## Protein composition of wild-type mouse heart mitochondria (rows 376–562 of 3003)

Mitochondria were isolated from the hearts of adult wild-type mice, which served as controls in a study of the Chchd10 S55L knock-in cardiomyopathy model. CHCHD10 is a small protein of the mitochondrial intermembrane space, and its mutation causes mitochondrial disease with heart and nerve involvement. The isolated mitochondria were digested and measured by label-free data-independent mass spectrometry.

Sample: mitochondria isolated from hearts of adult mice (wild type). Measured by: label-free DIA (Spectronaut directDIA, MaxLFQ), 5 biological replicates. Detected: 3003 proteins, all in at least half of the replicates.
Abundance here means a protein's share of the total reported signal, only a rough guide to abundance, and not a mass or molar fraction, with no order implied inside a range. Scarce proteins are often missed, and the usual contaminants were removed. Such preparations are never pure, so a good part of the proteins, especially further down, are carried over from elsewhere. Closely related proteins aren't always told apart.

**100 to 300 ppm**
{"gene": "Acot13", "description": "Acyl-coenzyme A thioesterase 13", "usual_location": "cytoplasm and cytosol"}
{"gene": "Adck1", "description": "AarF domain-containing protein kinase 1", "usual_location": "mitochondrion"}
{"gene": "Aldh1b1", "description": "Aldehyde dehydrogenase X, mitochondrial", "usual_location": "mitochondrion"}
{"gene": "Anxa6", "description": "Annexin A6", "usual_location": "cytoplasm and melanosome"}
{"gene": "Clpx", "description": "ATP-dependent clpX-like chaperone, mitochondrial", "usual_location": "mitochondrion"}
{"gene": "Ctsd", "description": "Cathepsin D", "usual_location": "lysosome and melanosome"}
{"gene": "Dap3", "description": "Small ribosomal subunit protein mS29", "usual_location": "mitochondrion"}
{"gene": "Dcakd", "description": "Dephospho-CoA kinase domain-containing protein", "usual_location": ""}
{"gene": "Dnajc19", "description": "Mitochondrial import inner membrane translocase subunit TIM14", "usual_location": "mitochondrion"}
{"gene": "Ephx2", "description": "Bifunctional epoxide hydrolase 2", "usual_location": "cytoplasm and peroxisome"}
{"gene": "Fabp4", "description": "Fatty acid-binding protein, adipocyte", "usual_location": "cytoplasm and nucleus"}
{"gene": "Gpd1l", "description": "Glycerol-3-phosphate dehydrogenase 1-like protein", "usual_location": "cytoplasm"}
{"gene": "Gpd2", "description": "Glycerol-3-phosphate dehydrogenase, mitochondrial", "usual_location": "mitochondrion"}
{"gene": "H4c1", "description": "Histone H4", "usual_location": "nucleus and chromosome"}
{"gene": "Hscb", "description": "Iron-sulfur cluster co-chaperone protein HscB", "usual_location": "cytoplasm and mitochondrion"}
{"gene": "Lactb", "description": "Serine beta-lactamase-like protein LACTB, mitochondrial", "usual_location": "mitochondrion"}
{"gene": "Mmab", "description": "Corrinoid adenosyltransferase MMAB", "usual_location": "mitochondrion"}
{"gene": "Mrpl1", "description": "Large ribosomal subunit protein uL1m", "usual_location": "mitochondrion"}
{"gene": "Mrpl16", "description": "Large ribosomal subunit protein uL16m", "usual_location": "mitochondrion"}
{"gene": "Mrpl38", "description": "Large ribosomal subunit protein mL38", "usual_location": "mitochondrion"}
{"gene": "Mrpl39", "description": "Large ribosomal subunit protein mL39", "usual_location": "mitochondrion"}
{"gene": "Mrpl41", "description": "Large ribosomal subunit protein mL41", "usual_location": "mitochondrion"}
{"gene": "Mrps34", "description": "Small ribosomal subunit protein mS34", "usual_location": "mitochondrion"}
{"gene": "Mrps35", "description": "Small ribosomal subunit protein mS35", "usual_location": "mitochondrion"}
{"gene": "Mrps9", "description": "Small ribosomal subunit protein uS9m", "usual_location": "mitochondrion"}
{"gene": "Ndufa2", "description": "NADH dehydrogenase [ubiquinone] 1 alpha subcomplex subunit 2", "usual_location": "mitochondrion"}
{"gene": "Nmnat3", "description": "Nicotinamide/nicotinic acid mononucleotide adenylyltransferase 3", "usual_location": "mitochondrion"}
{"gene": "Nudt8", "description": "Mitochondrial coenzyme A diphosphatase NUDT8", "usual_location": "mitochondrion"}
{"gene": "Oxsm", "description": "3-oxoacyl-[acyl-carrier-protein] synthase, mitochondrial", "usual_location": "mitochondrion"}
{"gene": "Pnpt1", "description": "Polyribonucleotide nucleotidyltransferase 1, mitochondrial", "usual_location": "cytoplasm and mitochondrion"}
{"gene": "Poldip2", "description": "Polymerase delta-interacting protein 2", "usual_location": "mitochondrion and nucleus"}
{"gene": "Ppm1k", "description": "Protein phosphatase Mn(2+)-dependent 1K", "usual_location": "mitochondrion"}
{"gene": "Pptc7", "description": "Protein phosphatase PTC7 homolog", "usual_location": "mitochondrion"}
{"gene": "Qrsl1", "description": "Glutamyl-tRNA(Gln) amidotransferase subunit A, mitochondrial", "usual_location": "mitochondrion"}
{"gene": "Ryr2", "description": "Ryanodine receptor 2", "usual_location": "sarcoplasmic reticulum membrane"}
{"gene": "Serpina1b", "description": "Alpha-1-antitrypsin 1-2", "usual_location": "secreted"}
{"gene": "Slc25a35", "description": "Solute carrier family 25 member 35", "usual_location": "mitochondrion"}
{"gene": "Smim26", "description": "Gene model 561, (NCBI)", "usual_location": ""}
{"gene": "Timm21", "description": "Mitochondrial import inner membrane translocase subunit Tim21", "usual_location": "mitochondrion"}
{"gene": "Tst", "description": "Thiosulfate sulfurtransferase", "usual_location": "mitochondrion"}
{"gene": "Tubb5", "description": "Tubulin beta-5 chain", "usual_location": "cytoplasm and cytoskeleton"}

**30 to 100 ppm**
{"gene_name": "Aars2", "protein": "Alanine--tRNA ligase, mitochondrial", "usual_location": "mitochondrion"}
{"gene_name": "Abat", "protein": "4-aminobutyrate aminotransferase, mitochondrial", "usual_location": "mitochondrion"}
{"gene_name": "Acaa1a", "protein": "3-ketoacyl-CoA thiolase A, peroxisomal", "usual_location": "peroxisome"}
{"gene_name": "Acsl6", "protein": "Long-chain-fatty-acid--CoA ligase 6", "usual_location": "mitochondrion and peroxisome"}
{"gene_name": "Ak1", "protein": "Adenylate kinase isoenzyme 1", "usual_location": "cytoplasm"}
{"gene_name": "Aldh1l2", "protein": "Mitochondrial 10-formyltetrahydrofolate dehydrogenase", "usual_location": "mitochondrion"}
{"gene_name": "Aldh7a1", "protein": "Alpha-aminoadipic semialdehyde dehydrogenase", "usual_location": "cytoplasm and cytosol"}
{"gene_name": "Amacr", "protein": "Alpha-methylacyl-CoA racemase", "usual_location": "peroxisome and mitochondrion"}
{"gene_name": "Anxa2", "protein": "Annexin A2", "usual_location": "secreted and extracellular space"}
{"gene_name": "Anxa5", "protein": "Annexin A5", "usual_location": ""}
{"gene_name": "Apoh", "protein": "Beta-2-glycoprotein 1", "usual_location": "secreted"}
{"gene_name": "Arl8b", "protein": "ADP-ribosylation factor-like protein 8B", "usual_location": "late endosome membrane and lysosome"}
{"gene_name": "Calr", "protein": "Calreticulin", "usual_location": "endoplasmic reticulum and cytoplasm"}
{"gene_name": "Casq2", "protein": "Calsequestrin-2", "usual_location": "sarcoplasmic reticulum lumen"}
{"gene_name": "Cat", "protein": "Catalase", "usual_location": "peroxisome"}
{"gene_name": "Ccdc51", "protein": "Mitochondrial potassium channel", "usual_location": "mitochondrion"}
{"gene_name": "Ccdc90b", "protein": "Coiled-coil domain-containing protein 90B, mitochondrial", "usual_location": "mitochondrion"}
{"gene_name": "Cd36", "protein": "Platelet glycoprotein 4", "usual_location": "cell membrane and apical cell membrane"}
{"gene_name": "Cd93", "protein": "Complement component C1q receptor", "usual_location": "cell membrane"}
{"gene_name": "Cdh13", "protein": "Cadherin-13", "usual_location": "cell membrane and cytoplasm"}
{"gene_name": "Chchd6", "protein": "MICOS complex subunit Mic25", "usual_location": "mitochondrion"}
{"gene_name": "Clpb", "protein": "Mitochondrial disaggregase", "usual_location": "mitochondrion"}
{"gene_name": "Clpp", "protein": "ATP-dependent Clp protease proteolytic subunit, mitochondrial", "usual_location": "mitochondrion"}
{"gene_name": "Coa7", "protein": "Cytochrome c oxidase assembly factor 7", "usual_location": "mitochondrion"}
{"gene_name": "Coq3", "protein": "Ubiquinone biosynthesis O-methyltransferase, mitochondrial", "usual_location": "mitochondrion"}
{"gene_name": "Cox7a2l", "protein": "Cytochrome c oxidase subunit 7A2-like, mitochondrial", "usual_location": "mitochondrion"}
{"gene_name": "Csl", "protein": "Citrate synthase", "usual_location": ""}
{"gene_name": "Cyb5b", "protein": "Cytochrome b5 type B", "usual_location": "mitochondrion"}
{"gene_name": "Cyb5r1", "protein": "NADH-cytochrome b5 reductase 1", "usual_location": "membrane"}
{"gene_name": "Dhodh", "protein": "Dihydroorotate dehydrogenase (quinone), mitochondrial", "usual_location": "mitochondrion"}
{"gene_name": "Dnajc11", "protein": "DnaJ homolog subfamily C member 11", "usual_location": "mitochondrion"}
{"gene_name": "Dnajc28", "protein": "DnaJ homolog subfamily C member 28", "usual_location": ""}
{"gene_name": "Dnpep", "protein": "Aspartyl aminopeptidase", "usual_location": "cytoplasm"}
{"gene_name": "Echdc2", "protein": "Enoyl-CoA hydratase domain-containing protein 2, mitochondrial", "usual_location": "mitochondrion"}
{"gene_name": "Echdc3", "protein": "Enoyl-CoA hydratase domain-containing protein 3, mitochondrial", "usual_location": "mitochondrion"}
{"gene_name": "Eef2", "protein": "Elongation factor 2", "usual_location": "cytoplasm and nucleus"}
{"gene_name": "Ehd4", "protein": "EH domain-containing protein 4", "usual_location": "early endosome membrane and recycling endosome membrane"}
{"gene_name": "Eno1", "protein": "Alpha-enolase", "usual_location": "cytoplasm and cell membrane"}
{"gene_name": "Fam114a2", "protein": "Protein FAM114A2", "usual_location": ""}
{"gene_name": "Fars2", "protein": "Phenylalanine--tRNA ligase, mitochondrial", "usual_location": "mitochondrion"}
{"gene_name": "Fastkd2", "protein": "FAST kinase domain-containing protein 2, mitochondrial", "usual_location": "mitochondrion"}
{"gene_name": "Fga", "protein": "Fibrinogen alpha chain", "usual_location": "secreted"}
{"gene_name": "Gatb", "protein": "Glutamyl-tRNA(Gln) amidotransferase subunit B, mitochondrial", "usual_location": "mitochondrion"}
{"gene_name": "Gcdh", "protein": "Glutaryl-CoA dehydrogenase, mitochondrial", "usual_location": "mitochondrion"}
{"gene_name": "Gk", "protein": "Glycerol kinase", "usual_location": "mitochondrion and nucleus"}
{"gene_name": "Gnai2", "protein": "Guanine nucleotide-binding protein G(i) subunit alpha-2", "usual_location": "cytoplasm and cytoskeleton"}
{"gene_name": "H1-2/H1-3", "protein": "Histone H1.2", "usual_location": "nucleus and chromosome"}
{"gene_name": "Hint1", "protein": "Adenosine 5'-monophosphoramidase HINT1", "usual_location": "cytoplasm and nucleus"}
{"gene_name": "Hmgcl", "protein": "Hydroxymethylglutaryl-CoA lyase, mitochondrial", "usual_location": "mitochondrion and peroxisome"}
{"gene_name": "Hsd17b4", "protein": "Peroxisomal multifunctional enzyme type 2", "usual_location": "peroxisome"}
{"gene_name": "Hsp90b1", "protein": "Endoplasmin", "usual_location": "endoplasmic reticulum and sarcoplasmic reticulum lumen"}
{"gene_name": "Irgm1", "protein": "Immunity-related GTPase family M protein 1", "usual_location": "Golgi and cell membrane"}
{"gene_name": "Isca2", "protein": "Iron-sulfur cluster assembly 2 homolog, mitochondrial", "usual_location": "mitochondrion"}
{"gene_name": "Lum", "protein": "Lumican", "usual_location": "secreted and extracellular space"}
{"gene_name": "Maip1", "protein": "m-AAA protease-interacting protein 1, mitochondrial", "usual_location": "mitochondrion"}
{"gene_name": "Mb", "protein": "Myoglobin", "usual_location": "cytoplasm and sarcoplasm"}
{"gene_name": "Mcat", "protein": "Malonyl-CoA-acyl carrier protein transacylase, mitochondrial", "usual_location": "mitochondrion"}
{"gene_name": "Mcpt4", "protein": "Mast cell protease 4", "usual_location": ""}
{"gene_name": "Mcur1", "protein": "Mitochondrial calcium uniporter regulator 1", "usual_location": "mitochondrion"}
{"gene_name": "Mecr", "protein": "Enoyl-[acyl-carrier-protein] reductase, mitochondrial", "usual_location": "mitochondrion"}
{"gene_name": "Mipep", "protein": "Mitochondrial intermediate peptidase", "usual_location": "mitochondrion"}
{"gene_name": "Mpc2", "protein": "Mitochondrial pyruvate carrier 2", "usual_location": "mitochondrion"}
{"gene_name": "Mrm3", "protein": "rRNA methyltransferase 3, mitochondrial", "usual_location": "mitochondrion"}
{"gene_name": "Mrpl10", "protein": "Large ribosomal subunit protein uL10m", "usual_location": "mitochondrion"}
{"gene_name": "Mrpl11", "protein": "Large ribosomal subunit protein uL11m", "usual_location": "mitochondrion"}
{"gene_name": "Mrpl19", "protein": "Large ribosomal subunit protein bL19m", "usual_location": "mitochondrion"}
{"gene_name": "Mrpl2", "protein": "Large ribosomal subunit protein uL2m", "usual_location": "mitochondrion"}
{"gene_name": "Mrpl21", "protein": "Large ribosomal subunit protein bL21m", "usual_location": "mitochondrion"}
{"gene_name": "Mrpl23", "protein": "Large ribosomal subunit protein uL23m", "usual_location": "mitochondrion"}
{"gene_name": "Mrpl28", "protein": "Large ribosomal subunit protein bL28m", "usual_location": "mitochondrion"}
{"gene_name": "Mrpl34", "protein": "Large ribosomal subunit protein bL34m", "usual_location": "mitochondrion"}
{"gene_name": "Mrpl37", "protein": "Large ribosomal subunit protein mL37", "usual_location": "mitochondrion"}
{"gene_name": "Mrpl45", "protein": "Large ribosomal subunit protein mL45", "usual_location": "mitochondrion"}
{"gene_name": "Mrpl46", "protein": "Large ribosomal subunit protein mL46", "usual_location": "mitochondrion"}
{"gene_name": "Mrpl47", "protein": "Large ribosomal subunit protein uL29m", "usual_location": "mitochondrion"}
{"gene_name": "Mrps11", "protein": "Small ribosomal subunit protein uS11m", "usual_location": "mitochondrion"}
{"gene_name": "Mrps12", "protein": "Small ribosomal subunit protein uS12m", "usual_location": "mitochondrion"}
{"gene_name": "Mrps15", "protein": "Small ribosomal subunit protein uS15m", "usual_location": "mitochondrion"}
{"gene_name": "Mrps31", "protein": "Small ribosomal subunit protein mS31", "usual_location": "mitochondrion"}
{"gene_name": "Msn", "protein": "Moesin", "usual_location": "cell membrane and cytoplasm"}
{"gene_name": "Mug1", "protein": "Murinoglobulin-1", "usual_location": "secreted"}
{"gene_name": "Myl4", "protein": "Myosin light chain 4", "usual_location": ""}
{"gene_name": "Naxe", "protein": "NAD(P)H-hydrate epimerase", "usual_location": "mitochondrion and secreted"}
{"gene_name": "Ndufaf2", "protein": "NADH dehydrogenase [ubiquinone] 1 alpha subcomplex assembly factor 2", "usual_location": "mitochondrion"}
{"gene_name": "Ndufb9", "protein": "NADH dehydrogenase [ubiquinone] 1 beta subcomplex subunit 9", "usual_location": "mitochondrion"}
{"gene_name": "Nfu1", "protein": "NFU1 iron-sulfur cluster scaffold homolog, mitochondrial", "usual_location": "mitochondrion and cytoplasm"}
{"gene_name": "Nit2", "protein": "Omega-amidase NIT2", "usual_location": "cytoplasm"}
{"gene_name": "Nt5dc3", "protein": "5'-nucleotidase domain-containing protein 3", "usual_location": ""}
{"gene_name": "Obscn", "protein": "Obscurin", "usual_location": "cytoplasm and myofibril"}
{"gene_name": "Parl", "protein": "Presenilin-associated rhomboid-like protein, mitochondrial", "usual_location": "mitochondrion and nucleus"}
{"gene_name": "Pcbd2", "protein": "Pterin-4-alpha-carbinolamine dehydratase 2", "usual_location": ""}
{"gene_name": "Pcmt1", "protein": "Protein-L-isoaspartate(D-aspartate) O-methyltransferase", "usual_location": "cytoplasm and cytosol"}
{"gene_name": "Pfkm", "protein": "ATP-dependent 6-phosphofructokinase, muscle type", "usual_location": "cytoplasm and cell projection"}
{"gene_name": "Pfn1", "protein": "Profilin-1", "usual_location": "cytoplasm and cytoskeleton"}
{"gene_name": "Pgm1", "protein": "Phosphoglucomutase-1", "usual_location": "cytoplasm"}
{"gene_name": "Plin4", "protein": "Perilipin-4", "usual_location": "cell membrane and cytoplasm"}
{"gene_name": "Prdx6", "protein": "Peroxiredoxin-6", "usual_location": "cytoplasm and lysosome"}
{"gene_name": "Prodh", "protein": "Proline dehydrogenase 1, mitochondrial", "usual_location": "mitochondrion"}
{"gene_name": "Ptges2", "protein": "Prostaglandin E synthase 2", "usual_location": "Golgi and nucleus"}
{"gene_name": "Pzp", "protein": "Pregnancy zone protein", "usual_location": "secreted"}
{"gene_name": "Rab11b/Rab11a", "protein": "Ras-related protein Rab-11B", "usual_location": "recycling endosome membrane and cytoplasmic vesicle"}
{"gene_name": "Rack1", "protein": "Small ribosomal subunit protein RACK1", "usual_location": "cell membrane and cytoplasm"}
{"gene_name": "Rars2", "protein": "Probable arginine--tRNA ligase, mitochondrial", "usual_location": "mitochondrion"}
{"gene_name": "Rdh14", "protein": "Retinol dehydrogenase 14", "usual_location": ""}
{"gene_name": "Rhot1", "protein": "Mitochondrial Rho GTPase 1", "usual_location": "mitochondrion"}
{"gene_name": "Rmnd1", "protein": "Required for meiotic nuclear division protein 1 homolog", "usual_location": "mitochondrion"}
{"gene_name": "Rpl14", "protein": "Large ribosomal subunit protein eL14", "usual_location": "cytoplasm"}
{"gene_name": "Rpl7", "protein": "Large ribosomal subunit protein uL30", "usual_location": "cytoplasm"}
{"gene_name": "Rps14", "protein": "Small ribosomal subunit protein uS11", "usual_location": "cytoplasm and nucleus"}
{"gene_name": "Rps3", "protein": "Small ribosomal subunit protein uS3", "usual_location": "cytoplasm and nucleus"}
{"gene_name": "Rps8", "protein": "Small ribosomal subunit protein eS8", "usual_location": "cytoplasm and membrane"}
{"gene_name": "Sars2", "protein": "Serine--tRNA ligase, mitochondrial", "usual_location": "mitochondrion"}
{"gene_name": "Selenbp1", "protein": "Methanethiol oxidase", "usual_location": "nucleus and cytoplasm"}
{"gene_name": "Serpina1d", "protein": "Alpha-1-antitrypsin 1-4", "usual_location": "secreted"}
{"gene_name": "Serpina3k", "protein": "Serine protease inhibitor A3K", "usual_location": "secreted"}
{"gene_name": "Slc16a1", "protein": "Monocarboxylate transporter 1", "usual_location": "cell membrane and basolateral cell membrane"}
{"gene_name": "Slc25a31", "protein": "ADP/ATP translocase 4", "usual_location": "mitochondrion and membrane"}
{"gene_name": "Slc27a1", "protein": "Long-chain fatty acid transport protein 1", "usual_location": "cell membrane and mitochondrion"}
{"gene_name": "Slirp", "protein": "SRA stem-loop-interacting RNA-binding protein, mitochondrial", "usual_location": "mitochondrion and nucleus"}
{"gene_name": "Spr", "protein": "Sepiapterin reductase", "usual_location": "cytoplasm"}
{"gene_name": "Spryd4", "protein": "SPRY domain-containing protein 4", "usual_location": ""}
{"gene_name": "Sptbn1", "protein": "Spectrin beta chain, non-erythrocytic 1", "usual_location": "cytoplasm and cytoskeleton"}
{"gene_name": "Stoml2", "protein": "Stomatin-like protein 2, mitochondrial", "usual_location": "cell membrane and mitochondrion"}
{"gene_name": "Suox", "protein": "Sulfite oxidase, mitochondrial", "usual_location": "mitochondrion"}
{"gene_name": "Tamm41", "protein": "Phosphatidate cytidylyltransferase, mitochondrial", "usual_location": "mitochondrion"}
{"gene_name": "Tango2", "protein": "Transport and Golgi organization 2 homolog", "usual_location": "cytoplasm and mitochondrion"}
{"gene_name": "Tars2", "protein": "Threonine--tRNA ligase, mitochondrial", "usual_location": "mitochondrion"}
{"gene_name": "Them4", "protein": "Acyl-coenzyme A thioesterase THEM4", "usual_location": "cell membrane and cell projection"}
{"gene_name": "Timmdc1", "protein": "Complex I assembly factor TIMMDC1, mitochondrial", "usual_location": "mitochondrion"}
{"gene_name": "Tmem14c", "protein": "Transmembrane protein 14C", "usual_location": "mitochondrion"}
{"gene_name": "Tmem186", "protein": "Transmembrane protein 186", "usual_location": "mitochondrion"}
{"gene_name": "Tmem70", "protein": "Transmembrane protein 70, mitochondrial", "usual_location": "mitochondrion"}
{"gene_name": "Tmlhe", "protein": "Trimethyllysine dioxygenase, mitochondrial", "usual_location": "mitochondrion"}
{"gene_name": "Tomm22", "protein": "Mitochondrial import receptor subunit TOM22 homolog", "usual_location": "mitochondrion"}
{"gene_name": "Tomm40l", "protein": "Mitochondrial import receptor subunit TOM40B", "usual_location": "mitochondrion"}
{"gene_name": "Trmu", "protein": "Mitochondrial tRNA-specific 2-thiouridylase 1", "usual_location": "mitochondrion"}
{"gene_name": "Ttc19", "protein": "Tetratricopeptide repeat protein 19, mitochondrial", "usual_location": "mitochondrion"}
{"gene_name": "Ubb/Ubc", "protein": "Polyubiquitin-B", "usual_location": "cytoplasm and nucleus"}
{"gene_name": "Uqcc2", "protein": "Ubiquinol-cytochrome c reductase complex assembly factor 2", "usual_location": "mitochondrion"}
{"gene_name": "Uqcc5", "protein": "Ubiquinol-cytochrome c reductase complex assembly factor 5", "usual_location": "mitochondrion"}
{"gene_name": "Uqcrq", "protein": "Cytochrome b-c1 complex subunit 8", "usual_location": "mitochondrion"}
{"gene_name": "Vcl", "protein": "Vinculin", "usual_location": "cell membrane and cell junction"}
{"gene_name": "Vcp", "protein": "Transitional endoplasmic reticulum ATPase", "usual_location": "cytoplasm and cytosol"}
{"gene_name": "Yars2", "protein": "Tyrosine--tRNA ligase, mitochondrial", "usual_location": "mitochondrion"}
{"gene_name": "Yme1l1", "protein": "ATP-dependent zinc metalloprotease YME1L1", "usual_location": "mitochondrion"}
{"gene_name": "Ywhaz", "protein": "14-3-3 protein zeta/delta", "usual_location": "cytoplasm and melanosome"}